Plasmodium falciparum PF3D7_1317100 (DNA helicase)

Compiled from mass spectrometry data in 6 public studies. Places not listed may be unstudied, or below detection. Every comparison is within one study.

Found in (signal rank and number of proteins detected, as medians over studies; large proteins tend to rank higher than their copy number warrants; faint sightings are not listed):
stage V gametocytes	no. 340 of 2300 (1 study)
asexual blood stage (Plasmodium falciparum with Homo sapiens)	no. 820 of 5900 (1 study)
cultured cells (Plasmodium falciparum with Homo sapiens)	no. 870 of 2500 (1 study)
cultured cells	no. 1400 of 3800 (2 studies, 670 to 2100)
gametocytes	no. 2100 of 4300 (1 study)

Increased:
rapamycin-induced RBX1 knockout vs DMSO, harvested at 44 h — asexual blood-stage Plasmodium falciparum 3D7 RBX1-HA DiCre parasites — 2-fold (n=5)

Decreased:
GID1 knockout vs wild type — Plasmodium falciparum parasites in cultured human red blood cells, whole cell lysate — 3.7-fold (n=5)
GID2 knockout vs wild type — Plasmodium falciparum parasites in cultured human red blood cells, whole cell lysate — 5.4-fold (n=5)
DPL deletion vs wild type, day 9 — Plasmodium falciparum IGP2 gametocytes in cultured human red blood cells — 1.5-fold (n=4)
DPL deletion vs wild type, day 12 — Plasmodium falciparum IGP2 gametocytes in cultured human red blood cells — 4.1-fold (n=4)

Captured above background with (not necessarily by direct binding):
PfAP2-P-3HA pull-down vs control pull-down — anti-HA immunoprecipitates from Plasmodium falciparum DiCre clone II3 parasites in human erythrocytes at 16 h post-invasion — quantified only in PfAP2-P-3HA IP (n=3)